HMX1 (Hmx1p) in Candida albicans

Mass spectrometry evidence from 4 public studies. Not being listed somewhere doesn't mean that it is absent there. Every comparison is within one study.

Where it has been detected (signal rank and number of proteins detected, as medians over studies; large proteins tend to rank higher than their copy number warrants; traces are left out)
  cultured cells  #1900 of 3600 (3 studies, 900 to 2000)
  bone marrow-derived macrophages (Mus musculus with Candida albicans)  #5700 of 9300 (1 study)

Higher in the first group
  Candida albicans cells | gid5 deletion vs wild type | 2.1x (n=3)